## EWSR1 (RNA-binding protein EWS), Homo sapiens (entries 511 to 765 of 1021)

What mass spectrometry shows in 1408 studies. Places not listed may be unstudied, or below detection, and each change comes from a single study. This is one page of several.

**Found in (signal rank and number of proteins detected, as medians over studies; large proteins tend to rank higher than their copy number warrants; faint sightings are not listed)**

  dermal fibroblasts — #1200 of 5300 (10 studies, middle half 920 to 1500)
  exocrine pancreas parenchyma — #840 of 2500 (1 study)
  SK-N-SH cells (Homo sapiens with Japanese encephalitis virus) — #960 of 3200 (1 study)
  H4 neuroglioma cells — #1000 of 3500 (1 study)
  HEL92.1.7 cells — #1300 of 5800 (1 study)
  thyroid — #740 of 1900 (1 study)
  cortical neurons — #790 of 2200 (1 study)
  small airway — #870 of 2600 (1 study)
  NCH82 cells — #870 of 2600 (1 study)
  enteroids — #1400 of 6300 (1 study)
  CFPAC-1 cells — #810 of 2200 (2 studies, 790 to 820)
  SUIT-2 cells — #830 of 2300 (2 studies, 800 to 850)
  bronchial epithelial cells (Homo sapiens with Severe acute respiratory syndrome-related coronavirus) — #1300 of 5400 (1 study)
  neutrophils — #930 of 2900 (5 studies, 450 to 1400)
  LNCaP-abl cells — #750 of 1900 (1 study)
  lymphoblastoid cells — #1000 of 3600 (2 studies)
  BT-20 cells — #1300 of 6000 (2 studies, 860 to 1800)
  OECM-1 cells — #1400 of 6700 (1 study)
  bone marrow mesenchymal stromal cells — #1200 of 4800 (2 studies, 810 to 1600)
  HK-2 cells — #1200 of 4600 (2 studies, 640 to 1700)
  Hs 766T cells — #860 of 2400 (2 studies, 830 to 890)
  valve interstitial cells — #1500 of 7600 (1 study)
  JeKo-1 cells — #1300 of 5500 (1 study)
  KCNR cells — #1700 of 8700 (1 study)
  HaCaT cells — #850 of 2300 (10 studies, middle half 550 to 1100)
  EOL-1 cells — #1400 of 5900 (1 study)
  NUGC cells — #840 of 2200 (1 study)
  Ishikawa cells — #1300 of 5400 (2 studies, 580 to 2000)
  lung — #1000 of 3200 (10 studies, middle half 790 to 1300)
  QH cells — #1100 of 3500 (1 study)
  Caki-1 cells — #940 of 2800 (2 studies, 660 to 1200)
  1BR3-hTERT cells — #1500 of 7400 (1 study)
  SK-N-SH cells — #1000 of 3300 (1 study)
  T47D cells — #1200 of 4300 (8 studies, middle half 650 to 1600)
  pericytes — #1400 of 6500 (1 study)
  LM2 cells — #1600 of 7400 (1 study)
  SK-N-SH cells (Homo sapiens with West Nile virus) — #1000 of 3200 (1 study)
  KGN cells — #1200 of 4100 (3 studies, 550 to 1500)
  SUM159PT cells — #1400 of 5600 (6 studies, 170 to 3100)
  SNU-423 cells — #1500 of 6600 (1 study)
  endometrium — #1200 of 4000 (1 study)
  dental pulp stem cells — #1200 of 4400 (1 study)
  osteosarcoma cells — #1600 of 7100 (1 study)
  adipose-derived stem cells — #1000 of 3100 (1 study)
  RH36 cells — #1200 of 4300 (1 study)
  HFE cells — #760 of 1700 (1 study)
  hippocampal graft (Homo sapiens with Mus musculus) — #1600 of 7600 (1 study)
  HPNE cells — #1300 of 4900 (1 study)
  Caco-2 cells (Homo sapiens with Severe acute respiratory syndrome coronavirus 2) — #1300 of 5100 (4 studies, 730 to 1600)
  thoracic aorta — #1600 of 6800 (1 study)
  iPSC-derived endothelial cells — #1500 of 6700 (1 study)
  HD-MB03 cells — #1200 of 4300 (2 studies, 290 to 2200)
  UM-UC-3 cells — #1200 of 4100 (2 studies, 980 to 1500)
  skin — #1100 of 3400 (9 studies, middle half 970 to 1600)
  BT12 cells — #920 of 2400 (1 study)
  HMEC-1 cells — #1100 of 3300 (1 study)
  QBI-293 cells — #1600 of 7000 (1 study)
  HFF-1 cells (Homo sapiens with Human betaherpesvirus 5) — #1400 of 5100 (1 study)
  N/TERT keratinocytes — #1300 of 4700 (1 study)
  olfactory neuroepithelial cells — #1000 of 2900 (1 study)
  HBLAK cells — #950 of 2400 (1 study)
  organotypic epidermis — #1600 of 6700 (1 study)
  GAMG cells — #1600 of 7000 (2 studies, 1400 to 1800)
  LM3 cells — #1400 of 5300 (1 study)
  A549 cells (Homo sapiens with Human adenovirus C serotype 5) — #1500 of 5600 (1 study)
  K029A cells — #1600 of 6600 (1 study)
  SNU-C5 cells (Homo sapiens with Escherichia coli) — #1900 of 9100 (1 study)
  giant cell tumor of bone cells — #1600 of 7000 (1 study)
  PL45 cells — #980 of 2500 (1 study)
  MKN45 cells — #970 of 2400 (1 study)
  HFE145 cells — #970 of 2400 (1 study)
  thyroid gland — #1300 of 4100 (2 studies, 600 to 1900)
  pancreatic stroma — #890 of 2000 (1 study)
  kidney tubules — #1400 of 5000 (1 study)
  Huh-7 Lunet cells — #1000 of 2700 (1 study)
  OE19 cells — #1100 of 3200 (1 study)
  RC-K8 cells — #1800 of 7800 (1 study)
  monocyte-derived dendritic cells — #920 of 2100 (1 study)
  SNU-C5 cells — #1800 of 8000 (1 study)
  glioblastoma tumor — #1100 of 3100 (1 study)
  dermal microvascular endothelial cells — #1600 of 6700 (2 studies, 910 to 2400)
  alveolar type 2 epithelial cells — #1000 of 2600 (1 study)
  gingival crevicular fluid (Homo sapiens with microbial community) — #990 of 2500 (1 study)
  foreskin fibroblasts — #1100 of 3000 (3 studies, 860 to 1700)
  pancreas — #1200 of 3600 (6 studies, 280 to 2000)
  podocytes — #1000 of 2700 (2 studies, 1000 to 1100)
  femoral artery — #1200 of 3600 (1 study)
  intestine — #990 of 2400 (2 studies, 490 to 1500)
  Capan-2 cells — #1000 of 2400 (3 studies, 960 to 1700)
  MM6 cells — #1600 of 5900 (1 study)
  GSC456 glioblastoma stem cells — #1700 of 7000 (1 study)
  Purkinje cells — #1200 of 3400 (1 study)
  placental villi — #1200 of 3200 (1 study)
  HepaRG cells — #990 of 2400 (1 study)
  MRC-5 cells — #1200 of 3500 (3 studies, 720 to 1400)
  HPAF-II cells — #1300 of 3800 (2 studies, 930 to 1600)
  urothelial tumor cells — #1300 of 3700 (1 study)
  placental villi (Homo sapiens with Zika virus) — #1200 of 3200 (1 study)
  Ewing sarcoma xenograft tumors (Homo sapiens with Mus musculus) — #1500 of 5600 (1 study)
  SW480 and SW620 cells — #1300 of 3700 (1 study)
  urothelial cells — #1800 of 7500 (1 study)
  urothelial cells (Homo sapiens with BK polyomavirus) — #1800 of 7500 (1 study)
  coronary artery smooth muscle cells — #1200 of 3600 (2 studies, 1100 to 1400)
  OCI-Ly1 cells — #1800 of 7900 (1 study)
  breast cell lines — #1000 of 2300 (1 study)
  A-498 cells — #1500 of 5300 (2 studies, 710 to 2300)
  heart — #1200 of 3500 (4 studies, 990 to 1500)
  HFF-1 cells (Homo sapiens with Monkeypox virus) — #1100 of 3000 (1 study)
  bone marrow leukemic blasts — #980 of 2200 (1 study)
  OKF6/TERT1 cells — #1300 of 4100 (1 study)
  ovarian carcinoma — #1400 of 4400 (1 study)
  SiHa cells — #800 of 1400 (1 study)
  RT-112 cells — #1100 of 2600 (2 studies, 640 to 1500)
  H292 cells — #860 of 1700 (1 study)
  gingiva — #800 of 1400 (1 study)
  MCF7 and T47D cells — #1800 of 7400 (1 study)
  macrophages — #1300 of 3900 (1 study)
  SF188 cells — #1100 of 2800 (1 study)
  prefrontal cortex — #1500 of 5100 (2 studies, 740 to 2300)
  BxPC-3 cells — #1200 of 3300 (3 studies, 740 to 1300)
  induced hepatocytes — #1600 of 5900 (1 study)
  mesangial cells — #1800 of 6800 (1 study)
  colorectal cancer organoids — #1700 of 6200 (3 studies, 810 to 2100)
  HCC1937 cells — #1400 of 4100 (1 study)
  high-grade glioma — #1300 of 3500 (2 studies, 1200 to 1300)
  iPS cells — #1200 of 3400 (5 studies, 410 to 1300)
  triple-negative breast cancer cells — #1000 of 2300 (1 study)
  HL-60 cells — #1300 of 3800 (5 studies, 450 to 1800)
  HFFF2 cells — #1800 of 6700 (1 study)
  TT cells — #2000 of 8100 (1 study)
  NCI-H838 cells — #1200 of 3100 (1 study)
  fibroblasts (Homo sapiens with Human betaherpesvirus 5) — #1800 of 6900 (1 study)
  brain — #1500 of 4900 (4 studies, 800 to 2100)
  NUGC-4 cells — #1100 of 2300 (1 study)
  blood serum — #800 of 1300 (1 study)
  H1792 cells — #1200 of 2900 (1 study)
  oral squamous cell carcinoma tissue — #910 of 1700 (1 study)
  kidney cortex — #1500 of 4600 (2 studies, 1100 to 1900)
  92-1 cells — #1200 of 2900 (1 study)
  granulosa cells — #1400 of 4000 (4 studies, 310 to 1700)
  kidney — #1200 of 3100 (8 studies, middle half 1100 to 1500)
  HCCLM3 cells — #1700 of 5800 (1 study)
  pancreatic tumor epithelium — #1300 of 3200 (1 study)
  pelvis — #1600 of 5400 (1 study)
  CHLA-266 cells — #1200 of 2700 (1 study)
  paraganglioma — #1300 of 3500 (1 study)
  motor cortex — #1200 of 3000 (1 study)
  LNCaP AI cells — #1800 of 6700 (1 study)
  stem cell-derived cerebral organoids — #1700 of 5600 (1 study)
  SQ20B cells — #1300 of 3200 (1 study)
  OV81.2 cells — #1900 of 7200 (1 study)
  ileum — #1300 of 3500 (1 study)
  amniotic fluid cells — #1100 of 2200 (2 studies, 850 to 1300)
  lymph node perfusate — #870 of 1500 (1 study)
  SiHa cells (Homo sapiens with Human papillomavirus type 16) — #1400 of 3900 (1 study)
  HCA2 fibroblasts — #1000 of 2000 (1 study)
  craniopharyngioma — #1400 of 3600 (1 study)
  osteoblasts — #1900 of 7100 (1 study)
  colon mucosa — #1400 of 3700 (4 studies, 870 to 1900)
  cerebellum — #1400 of 3700 (5 studies, 810 to 1600)
  bone marrow mesenchymal stem cells — #1700 of 5500 (2 studies)
  germinal vesicle oocytes — #1800 of 6000 (1 study)
  MD55A3 cells — #2000 of 7700 (1 study)
  cultured adipocytes — #1800 of 6000 (1 study)
  iPSC-derived microglia — #1600 of 4800 (4 studies, 1300 to 1900)
  HFFF2 cells (Homo sapiens with Human betaherpesvirus 5) — #1900 of 6800 (1 study)
  esophageal epithelium — #1200 of 2500 (1 study)
  JJN-3 cells — #2200 of 8400 (1 study)
  synovial membrane — #2000 of 7000 (1 study)
  substantia nigra — #1700 of 5000 (2 studies, 1300 to 2100)
  liver — #1600 of 4700 (18 studies, middle half 1200 to 1900)
  THP-1 macrophages (Homo sapiens with Vaccinia virus) — #2000 of 7200 (1 study)
  skull — #1700 of 5100 (1 study)
  epithelium overlying fibroblastic foci — #1200 of 2500 (1 study)
  H226 cells — #1400 of 3100 (1 study)
  endothelial cells — #1600 of 4300 (1 study)
  BEAS-2B cells — #1200 of 2500 (3 studies, 420 to 2300)
  NCM460 cells — #890 of 1300 (1 study)
  BPH1 cells — #960 of 1600 (1 study)
  pancreatic ductal adenocarcinoma cells — #920 of 1400 (1 study)
  cortical organoids — #1700 of 4900 (4 studies, 690 to 2300)
  fibroblastic foci — #1300 of 2700 (1 study)
  VM-Cub-1 cells — #1200 of 2400 (1 study)
  skeletal muscle myotubes — #1400 of 3400 (2 studies, 850 to 2000)
  JSQ-3 cells — #1400 of 3300 (1 study)
  RD cells (Homo sapiens with Enterovirus A71) — #1200 of 2600 (1 study)
  breast — #1600 of 4200 (4 studies, 1100 to 1800)
  renal proximal tubular epithelial cells (Homo sapiens with BK polyomavirus) — #2100 of 7500 (1 study)
  tear fluid — #1200 of 2500 (2 studies, 1100 to 1300)
  hepatocytes — #1500 of 3500 (7 studies, 1200 to 1900)
  interventricular septum — #1800 of 5400 (1 study)
  glomerulus — #1100 of 1900 (3 studies, 810 to 1200)
  PC-3 and PC-3M cells — #1300 of 2600 (1 study)
  teratoma — #1400 of 3400 (1 study)
  internal thoracic artery endothelial cells — #1400 of 3000 (1 study)
  UPMM3 cells — #1400 of 3200 (1 study)
  NCI-H1568 cells — #2100 of 7200 (1 study)
  retinal pigment epithelium — #2100 of 7100 (1 study)
  hepatocyte spheroids — #1400 of 3200 (3 studies, 1000 to 1600)
  drain fluid — #960 of 1500 (1 study)
  SW1710 cells — #1300 of 2500 (1 study)
  differentiated neural progenitor cells — #2000 of 5900 (1 study)
  renal proximal tubular epithelial cells — #2200 of 7500 (1 study)
  myoblasts (Homo sapiens with Zika virus) — #1500 of 3300 (1 study)
  sonicate fluid — #1400 of 2700 (1 study)
  KM12L4a cells — #2000 of 5600 (1 study)
  Panc 10.05 cells — #1900 of 5500 (1 study)
  N/TERT-1 keratinocytes — #2200 of 6900 (1 study)
  cancer cell lines — #2200 of 6900 (2 studies, 1700 to 2700)
  OV231 cells — #2200 of 7200 (1 study)
  WI-38 cells — #1300 of 2500 (1 study)
  dorsolateral prefrontal cortex — #1400 of 2800 (1 study)
  myoblasts — #1400 of 2700 (2 studies, 1300 to 1400)
  skin organoid epidermis — #2200 of 7100 (1 study)
  lung alveoli — #1100 of 1700 (1 study)
  HFFF-TERT fibroblasts (Homo sapiens with human cytomegalovirus) — #2000 of 5800 (1 study)
  MDA-MB-415 cells — #1700 of 4000 (1 study)
  RMG-1 cells — #1300 of 2500 (1 study)
  A549-hACE2 cells — #2200 of 6700 (1 study)
  mitral valve — #1500 of 3000 (1 study)
  mesenchymal stem cells — #1900 of 4800 (4 studies, 1200 to 2200)
  NCI-H929 cells — #2500 of 8500 (1 study)
  skeletal muscle — #1500 of 3200 (7 studies, 1100 to 2800)
  cardiac microtissue — #1600 of 3300 (1 study)
  MFM223 and MDA-MB-231 cells — #2300 of 6900 (1 study)
  seminal vesicle — #1200 of 1800 (1 study)
  ascending colon — #1300 of 2300 (1 study)
  bile duct — #1500 of 2800 (2 studies, 410 to 2500)
  monocytes (Homo sapiens with Zika virus) — #1500 of 2800 (1 study)
  blastocyst — #2100 of 5800 (1 study)
  cerebral cortex — #2100 of 5500 (4 studies, 1100 to 2700)
  temporal cortex — #2100 of 5300 (1 study)
  left ventricle — #2000 of 5000 (5 studies, 820 to 3200)
  A549-hACE2 cells (Homo sapiens with Severe acute respiratory syndrome coronavirus 2) — #2300 of 6700 (1 study)
  meibomian gland carcinoma cells — #1700 of 3800 (1 study)
  prostate tumor orthograft (Homo sapiens with Mus musculus) — #1600 of 3100 (1 study)
  epithelial cells — #1500 of 2900 (1 study)
  cervical squamous cell carcinoma cells — #2300 of 6300 (1 study)
  kidney tubulointerstitium — #2400 of 6800 (1 study)
  anus — #1500 of 2600 (1 study)
  TIG-3 cells — #2400 of 6700 (1 study)
  THP-1 cells (Homo sapiens with Semliki Forest virus) — #2100 of 4900 (1 study)
  Ewing sarcoma cells — #2600 of 7300 (1 study)
  circulating osteoprogenitor cells — #1600 of 2900 (1 study)
  UPMM2 cells — #1700 of 3000 (1 study)
  fibroblasts (Homo sapiens with Murine respirovirus) — #2600 of 7300 (1 study)
  ovarian clear cell carcinoma cells — #2400 of 6100 (1 study)
  H4 cells — #2200 of 5100 (1 study)
  HFFF-TERT fibroblasts — #2600 of 6900 (2 studies, 2500 to 2700)
  hepatocyte-like cells — #1800 of 3300 (1 study)
  olfactory bulb — #1700 of 3000 (2 studies, 1600 to 1900)
  HaCaT cells (Homo sapiens with Human alphaherpesvirus 1) — #2400 of 5800 (1 study)
  IMR-90 cells — #2800 of 7500 (1 study)
  HFFF-TERT fibroblasts (Homo sapiens with Vaccinia virus) — #2700 of 6900 (2 studies, 2500 to 2900)
  adipocytes — #1800 of 3000 (1 study)